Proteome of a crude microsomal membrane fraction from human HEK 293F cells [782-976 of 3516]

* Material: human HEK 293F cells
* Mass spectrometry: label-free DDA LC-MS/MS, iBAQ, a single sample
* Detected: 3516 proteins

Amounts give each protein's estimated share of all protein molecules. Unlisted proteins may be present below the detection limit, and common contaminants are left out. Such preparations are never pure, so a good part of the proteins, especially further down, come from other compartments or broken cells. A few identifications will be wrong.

* KPNA2, Importin subunit alpha-1; 0.02%, annotated in: cytoplasm and nucleus
* MRPS18B, Small ribosomal subunit protein mS40; 0.02%, annotated in: mitochondrion
* RBMX, RNA-binding motif protein, X chromosome; 0.02%, annotated in: nucleus
* NDUFA6, NADH dehydrogenase [ubiquinone] 1 alpha subcomplex subunit 6; 0.02%, annotated in: mitochondrion
* CACYBP, Calcyclin-binding protein; 0.02%, annotated in: nucleus and cytoplasm
* POR, NADPH--cytochrome P450 reductase; 0.02%, annotated in: endoplasmic reticulum
* FLNB, Filamin-B; 0.019%, annotated in: cytoplasm and cell cortex
* MRPL9, Large ribosomal subunit protein bL9m; 0.019%, annotated in: mitochondrion
* CRTAP, Cartilage-associated protein; 0.019%, annotated in: secreted and extracellular space
* FDX1, Adrenodoxin, mitochondrial; 0.019%, annotated in: mitochondrion
* TMEM43, Transmembrane protein 43; 0.019%, annotated in: endoplasmic reticulum and nucleus
* UBAP2L, Ubiquitin-associated protein 2-like; 0.019%, annotated in: nucleus and chromosome
* MRPL55, Large ribosomal subunit protein mL55; 0.019%, annotated in: mitochondrion
* SPTBN1, Spectrin beta chain, non-erythrocytic 1; 0.019%, annotated in: cytoplasm and cytoskeleton
* EIF3A, Eukaryotic translation initiation factor 3 subunit A; 0.019%, annotated in: cytoplasm
* MRPS16, Small ribosomal subunit protein bS16m; 0.019%, annotated in: mitochondrion
* AP2S1, AP-2 complex subunit sigma; 0.019%, annotated in: cell membrane and membrane
* CLPP, ATP-dependent Clp protease proteolytic subunit, mitochondrial; 0.019%, annotated in: mitochondrion
* MRPL58, Large ribosomal subunit protein mL62; 0.019%, annotated in: mitochondrion
* CRYZ, Quinone oxidoreductase; 0.019%, annotated in: cytoplasm
* NFU1, NFU1 iron-sulfur cluster scaffold homolog, mitochondrial; 0.019%, annotated in: mitochondrion and cytoplasm
* RRBP1, Ribosome-binding protein 1; 0.019%, annotated in: endoplasmic reticulum
* AK3, GTP:AMP phosphotransferase AK3, mitochondrial; 0.019%, annotated in: mitochondrion
* EIF3I, Eukaryotic translation initiation factor 3 subunit I; 0.019%, annotated in: cytoplasm
* COPG1, Coatomer subunit gamma-1; 0.019%, annotated in: cytoplasm and Golgi
* NME4, Nucleoside diphosphate kinase, mitochondrial; 0.019%, annotated in: mitochondrion
* HMGCL, Hydroxymethylglutaryl-CoA lyase, mitochondrial; 0.019%, annotated in: mitochondrion and peroxisome
* MRPS18A, Large ribosomal subunit protein mL66; 0.019%, annotated in: mitochondrion
* ACSL3, Fatty acid CoA ligase Acsl3; 0.019%, annotated in: mitochondrion and peroxisome
* EIF3K, Eukaryotic translation initiation factor 3 subunit K; 0.019%, annotated in: nucleus and cytoplasm
* RAP2B, Ras-related protein Rap-2b; 0.019%, annotated in: recycling endosome membrane
* SNRNP70, U1 small nuclear ribonucleoprotein 70 kDa; 0.019%, annotated in: nucleus and nucleoplasm
* SSB, Lupus La protein; 0.018%, annotated in: nucleus
* DNM2, Dynamin-2; 0.018%, annotated in: cytoplasm and cytoskeleton
* LMNA, Prelamin-A/C; 0.018%, annotated in: nucleus and nucleoplasm
* EDF1, Endothelial differentiation-related factor 1; 0.018%, annotated in: cytoplasm and nucleus
* DDX1, ATP-dependent RNA helicase DDX1; 0.018%, annotated in: nucleus and cytoplasm
* YME1L1, ATP-dependent zinc metalloprotease YME1L1; 0.018%, annotated in: mitochondrion
* RAB5A, Ras-related protein Rab-5A; 0.018%, annotated in: cell membrane and early endosome membrane
* MRPS33, Small ribosomal subunit protein mS33; 0.018%, annotated in: mitochondrion
* DERL1, Derlin-1; 0.018%, annotated in: endoplasmic reticulum
* MRPS30, Large ribosomal subunit protein mL65; 0.018%, annotated in: mitochondrion
* STIP1, Stress-induced-phosphoprotein 1; 0.018%, annotated in: cytoplasm and nucleus
* GNAI2, Guanine nucleotide-binding protein G(i) subunit alpha-2; 0.018%, annotated in: cytoplasm and cytoskeleton
* CISD1, CDGSH iron-sulfur domain-containing protein 1; 0.018%, annotated in: mitochondrion
* SUMF2, Inactive C-alpha-formylglycine-generating enzyme 2; 0.018%, annotated in: endoplasmic reticulum
* SPRYD4, SPRY domain-containing protein 4; 0.018%
* FARSB, Phenylalanine--tRNA ligase beta subunit; 0.018%, annotated in: cytoplasm
* MRPL47, Large ribosomal subunit protein uL29m; 0.018%, annotated in: mitochondrion
* NTPCR, Cancer-related nucleoside-triphosphatase; 0.018%
* NDUFS4, NADH dehydrogenase [ubiquinone] iron-sulfur protein 4, mitochondrial; 0.018%, annotated in: mitochondrion
* ARMCX3, Armadillo repeat-containing X-linked protein 3; 0.018%, annotated in: mitochondrion and cytoplasm
* NFS1, Cysteine desulfurase; 0.018%, annotated in: mitochondrion and cytoplasm
* EIF3G, Eukaryotic translation initiation factor 3 subunit G; 0.018%, annotated in: cytoplasm and nucleus
* CYC1, Cytochrome c1, heme protein, mitochondrial; 0.018%, annotated in: mitochondrion
* DDX17, Probable ATP-dependent RNA helicase DDX17; 0.018%, annotated in: nucleus and nucleolus
* EMC2, ER membrane protein complex subunit 2; 0.018%, annotated in: endoplasmic reticulum
* EIF3H, Eukaryotic translation initiation factor 3 subunit H; 0.018%, annotated in: cytoplasm
* GORASP2, Golgi reassembly-stacking protein 2; 0.018%, annotated in: Golgi and endoplasmic reticulum
* SLC25A22, Mitochondrial glutamate carrier 1; 0.018%, annotated in: mitochondrion
* PPT2, Lysosomal thioesterase PPT2; 0.018%
* DCAKD, Dephospho-CoA kinase domain-containing protein; 0.018%
* MRPL2, Large ribosomal subunit protein uL2m; 0.018%, annotated in: mitochondrion
* PEF1, Peflin; 0.018%, annotated in: cytoplasm and endoplasmic reticulum
* TMEM165, Putative divalent cation/proton antiporter TMEM165; 0.018%, annotated in: Golgi
* PRKDC, DNA-dependent protein kinase catalytic subunit; 0.018%, annotated in: nucleus and nucleolus
* EHD1, EH domain-containing protein 1; 0.018%, annotated in: recycling endosome membrane and early endosome membrane
* BET1, BET1 homolog; 0.018%, annotated in: endoplasmic reticulum and Golgi
* CSRP2, Cysteine and glycine-rich protein 2; 0.017%, annotated in: nucleus
* CPD, Carboxypeptidase D; 0.017%, annotated in: cell membrane
* COPZ1, Coatomer subunit zeta-1; 0.017%, annotated in: cytoplasm and Golgi
* ACADSB, Short/branched chain specific acyl-CoA dehydrogenase, mitochondrial; 0.017%, annotated in: mitochondrion
* POGLUT3, Protein O-glucosyltransferase 3; 0.017%, annotated in: endoplasmic reticulum
* MRPL21, Large ribosomal subunit protein bL21m; 0.017%, annotated in: mitochondrion
* TMTC3, Protein O-mannosyl-transferase TMTC3; 0.017%, annotated in: membrane and endoplasmic reticulum
* DSTN, Destrin; 0.017%
* SPTLC1, Serine palmitoyltransferase 1; 0.017%, annotated in: endoplasmic reticulum
* FAM136A, Protein FAM136A; 0.017%
* FTH1, Ferritin heavy chain; 0.017%, annotated in: cytoplasm and lysosome
* DNAJC11, DnaJ homolog subfamily C member 11; 0.017%, annotated in: mitochondrion
* PPT1, Palmitoyl-protein thioesterase 1; 0.017%, annotated in: lysosome and secreted
* EIF4G1, Eukaryotic translation initiation factor 4 gamma 1; 0.017%, annotated in: cytoplasm and nucleus
* VMA21, Vacuolar ATPase assembly integral membrane protein VMA21; 0.017%, annotated in: endoplasmic reticulum and cytoplasmic vesicle
* RBM8A, RNA-binding protein 8A; 0.017%, annotated in: nucleus and cytoplasm
* MRPL38, Large ribosomal subunit protein mL38; 0.017%, annotated in: mitochondrion
* NCSTN, Nicastrin; 0.017%, annotated in: membrane and cytoplasmic vesicle membrane
* DHRS4, Dehydrogenase/reductase SDR family member 4; 0.017%, annotated in: peroxisome and nucleus
* FAF2, FAS-associated factor 2; 0.017%, annotated in: cytoplasm and lipid droplet
* MSMO1, Methylsterol monooxygenase 1; 0.017%, annotated in: endoplasmic reticulum
* YIPF5, Protein YIPF5; 0.017%, annotated in: endoplasmic reticulum and Golgi
* MRPS23, Small ribosomal subunit protein mS23; 0.017%, annotated in: mitochondrion
* GALNT7, N-acetylgalactosaminyltransferase 7; 0.017%, annotated in: Golgi
* PITRM1, Presequence protease, mitochondrial; 0.017%, annotated in: mitochondrion
* MYH10, Myosin-10; 0.017%, annotated in: cell projection and lamellipodium
* TARDBP, TAR DNA-binding protein 43; 0.017%, annotated in: nucleus and cytoplasm
* NUP62, Nuclear pore glycoprotein p62; 0.017%, annotated in: nucleus and nuclear pore complex
* MATR3, Matrin-3; 0.017%, annotated in: nucleus
* ATP6V1B2, V-type proton ATPase subunit B, brain isoform; 0.017%, annotated in: apical cell membrane and melanosome
* U2AF1, Splicing factor U2AF 35 kDa subunit; 0.017%, annotated in: nucleus
* HMGN1, Non-histone chromosomal protein HMG-14; 0.017%, annotated in: nucleus and cytoplasm
* GAA, Lysosomal alpha-glucosidase; 0.017%, annotated in: lysosome
* NDUFB5, NADH dehydrogenase [ubiquinone] 1 beta subcomplex subunit 5, mitochondrial; 0.017%, annotated in: mitochondrion
* CD276, CD276 antigen; 0.017%, annotated in: membrane
* NUP210, Nuclear pore membrane glycoprotein 210; 0.017%, annotated in: nucleus and nuclear pore complex
* CNPY3, Protein canopy homolog 3; 0.017%, annotated in: endoplasmic reticulum
* PI4K2A, Phosphatidylinositol 4-kinase type 2-alpha; 0.017%, annotated in: Golgi and membrane raft
* FAR1, Fatty acyl-CoA reductase 1; 0.017%, annotated in: peroxisome
* LCP1, Plastin-2; 0.017%, annotated in: cytoplasm and cytoskeleton
* HSDL1, Inactive hydroxysteroid dehydrogenase-like protein 1; 0.017%, annotated in: mitochondrion
* DHX30, ATP-dependent RNA helicase DHX30; 0.017%, annotated in: cytoplasm and mitochondrion
* EBP, 3-beta-hydroxysteroid-Delta(8),Delta(7)-isomerase; 0.017%, annotated in: endoplasmic reticulum and nucleus
* RNPS1, RNA-binding protein with serine-rich domain 1; 0.017%, annotated in: nucleus and cytoplasm
* MT-ND4, NADH-ubiquinone oxidoreductase chain 4; 0.017%, annotated in: mitochondrion
* USO1, General vesicular transport factor p115; 0.017%, annotated in: cytoplasm and cytosol
* RPS17, Small ribosomal subunit protein eS17; 0.017%, annotated in: cytoplasm and nucleus
* RAD23B, UV excision repair protein RAD23 homolog B; 0.017%, annotated in: nucleus and cytoplasm
* RAB5B, Ras-related protein Rab-5B; 0.017%, annotated in: cell membrane and early endosome membrane
* MRPS11, Small ribosomal subunit protein uS11m; 0.016%, annotated in: mitochondrion
* FARSA, Phenylalanine--tRNA ligase alpha subunit; 0.016%, annotated in: cytoplasm
* UFC1, Ubiquitin-fold modifier-conjugating enzyme 1; 0.016%
* UBA1, Ubiquitin-like modifier-activating enzyme 1; 0.016%, annotated in: cytoplasm and mitochondrion
* EIF3D, Eukaryotic translation initiation factor 3 subunit D; 0.016%, annotated in: cytoplasm
* MRPL23, Large ribosomal subunit protein uL23m; 0.016%, annotated in: mitochondrion
* FXR1, RNA-binding protein FXR1; 0.016%, annotated in: cytoplasm and cytoplasmic ribonucleoprotein granule
* EEF1E1, Eukaryotic translation elongation factor 1 epsilon-1; 0.016%, annotated in: cytoplasm and cytosol
* PSMB6, Proteasome subunit beta type-6; 0.016%, annotated in: cytoplasm and nucleus
* MDH1, Malate dehydrogenase, cytoplasmic; 0.016%, annotated in: cytoplasm and cytosol
* ACTR3, Actin-related protein 3; 0.016%, annotated in: cytoplasm and cytoskeleton
* NDUFAF4, NADH dehydrogenase [ubiquinone] 1 alpha subcomplex assembly factor 4; 0.016%, annotated in: mitochondrion and membrane
* MRPL16, Large ribosomal subunit protein uL16m; 0.016%, annotated in: mitochondrion
* ERAL1, GTPase Era, mitochondrial; 0.016%, annotated in: mitochondrion
* GFM1, Elongation factor G, mitochondrial; 0.016%, annotated in: mitochondrion
* FKBP9, Peptidyl-prolyl cis-trans isomerase FKBP9; 0.016%, annotated in: endoplasmic reticulum
* AARS2, Alanine--tRNA ligase, mitochondrial; 0.016%, annotated in: mitochondrion
* LMAN1, Protein ERGIC-53; 0.016%, annotated in: endoplasmic reticulum and Golgi
* SMC1A, Structural maintenance of chromosomes protein 1A; 0.016%, annotated in: nucleus and chromosome
* ASAH1, Acid ceramidase; 0.016%, annotated in: lysosome and secreted
* WDR1, WD repeat-containing protein 1; 0.016%, annotated in: cytoplasm and cytoskeleton
* DNAJA3, DnaJ homolog subfamily A member 3, mitochondrial; 0.016%, annotated in: mitochondrion and cytoplasm
* EIF1AX/EIF1AY, Eukaryotic translation initiation factor 1A, X-chromosomal; 0.016%, annotated in: cytoplasm
* PON2, Serum paraoxonase/arylesterase 2; 0.016%, annotated in: membrane
* MRPL34, Large ribosomal subunit protein bL34m; 0.016%, annotated in: mitochondrion
* PPP2R1A, Serine/threonine-protein phosphatase 2A 65 kDa regulatory subunit A alpha isoform; 0.016%, annotated in: cytoplasm and nucleus
* YAP1, Transcriptional coactivator YAP1; 0.016%, annotated in: cytoplasm and nucleus
* AIMP1, Aminoacyl tRNA synthase complex-interacting multifunctional protein 1; 0.016%, annotated in: nucleus and cytoplasm
* PPA1, Inorganic pyrophosphatase; 0.016%, annotated in: cytoplasm
* FUNDC1, FUN14 domain-containing protein 1; 0.016%, annotated in: mitochondrion
* NDUFB8, NADH dehydrogenase [ubiquinone] 1 beta subcomplex subunit 8, mitochondrial; 0.016%, annotated in: mitochondrion
* CTNNB1, Catenin beta-1; 0.015%, annotated in: cytoplasm and nucleus
* AP1B1, AP-1 complex subunit beta-1; 0.015%, annotated in: Golgi and cytoplasmic vesicle
* IGF2BP2, Insulin-like growth factor 2 mRNA-binding protein 2; 0.015%, annotated in: nucleus and cytoplasm
* PPP1R11, E3 ubiquitin-protein ligase PPP1R11; 0.015%
* TMBIM6, Bax inhibitor 1; 0.015%, annotated in: endoplasmic reticulum
* CTNND1, Catenin delta-1; 0.015%, annotated in: cell junction and adherens junction
* RAB23, Ras-related protein Rab-23; 0.015%, annotated in: cell membrane and cytoplasm
* NDUFA13, NADH dehydrogenase [ubiquinone] 1 alpha subcomplex subunit 13; 0.015%, annotated in: mitochondrion and nucleus
* ATP6AP1, V-type proton ATPase subunit S1; 0.015%, annotated in: endoplasmic reticulum and cytoplasmic vesicle
* PTRH2, Peptidyl-tRNA hydrolase 2, mitochondrial; 0.015%, annotated in: mitochondrion
* TMEM230, Transmembrane protein 230; 0.015%, annotated in: membrane and Golgi
* ELAVL1, ELAV-like protein 1; 0.015%, annotated in: cytoplasm and nucleus
* PHGDH, D-3-phosphoglycerate dehydrogenase; 0.015%
* MRPL49, Large ribosomal subunit protein mL49; 0.015%, annotated in: mitochondrion
* VAMP7, Vesicle-associated membrane protein 7; 0.015%, annotated in: cytoplasmic vesicle and secretory vesicle membrane
* TMED1, Transmembrane emp24 domain-containing protein 1; 0.015%, annotated in: cell membrane and endoplasmic reticulum
* HSD17B8, (3R)-3-hydroxyacyl-CoA dehydrogenase; 0.015%, annotated in: mitochondrion
* SRP9, Signal recognition particle 9 kDa protein; 0.015%, annotated in: cytoplasm
* ESYT2, Extended synaptotagmin-2; 0.015%, annotated in: cell membrane and endoplasmic reticulum
* KRT18, Keratin, type I cytoskeletal 18; 0.015%, annotated in: nucleus and cytoplasm
* AFG3L2, Mitochondrial inner membrane m-AAA protease component AFG3L2; 0.015%, annotated in: mitochondrion
* RTN1, Reticulon-1; 0.015%, annotated in: endoplasmic reticulum and Golgi
* PUDP, Pseudouridine-5'-phosphatase; 0.015%
* SCARB2, Lysosome membrane protein 2; 0.015%, annotated in: lysosome
* DARS2, Aspartate--tRNA ligase, mitochondrial; 0.015%, annotated in: mitochondrion
* ACOT9, Acyl-coenzyme A thioesterase 9, mitochondrial; 0.015%, annotated in: mitochondrion
* GOLGB1, Golgin subfamily B member 1; 0.015%, annotated in: Golgi
* GHITM, Growth hormone-inducible transmembrane protein; 0.015%, annotated in: mitochondrion
* TMX3, Protein disulfide-isomerase TMX3; 0.015%, annotated in: endoplasmic reticulum
* CLPX, ATP-dependent clpX-like chaperone, mitochondrial; 0.015%, annotated in: mitochondrion
* AP2M1, AP-2 complex subunit mu; 0.015%, annotated in: cell membrane and membrane
* NDUFB9, NADH dehydrogenase [ubiquinone] 1 beta subcomplex subunit 9; 0.015%, annotated in: mitochondrion
* SKP1, S-phase kinase-associated protein 1; 0.015%
* CADM1, Cell adhesion molecule 1; 0.015%, annotated in: cell membrane and synapse
* CFL2, Cofilin-2; 0.015%, annotated in: nucleus and cytoplasm
* ACOX1, Peroxisomal acyl-coenzyme A oxidase 1; 0.015%, annotated in: peroxisome
* LMNB2, Lamin-B2; 0.015%, annotated in: nucleus
* HNRNPH3, Heterogeneous nuclear ribonucleoprotein H3; 0.015%, annotated in: nucleus
* DENR, Density-regulated protein; 0.015%, annotated in: cytoplasm
* H1-10, Histone H1.10; 0.014%, annotated in: nucleus and chromosome
* HNRNPR, Heterogeneous nuclear ribonucleoprotein R; 0.014%, annotated in: nucleus and microsome
* UBE2N/UBE2NL, Ubiquitin-conjugating enzyme E2 N; 0.014%, annotated in: nucleus and cytoplasm
* MRPL10, Large ribosomal subunit protein uL10m; 0.014%, annotated in: mitochondrion
* MAPK9/MAPK10, Mitogen-activated protein kinase 9; 0.014%, annotated in: cytoplasm and nucleus
* NUP93, Nuclear pore complex protein Nup93; 0.014%, annotated in: nucleus and nuclear pore complex
* TMEM167A, Protein kish-A; 0.014%, annotated in: Golgi
* COPG2, Coatomer subunit gamma-2; 0.014%, annotated in: cytoplasm and cytosol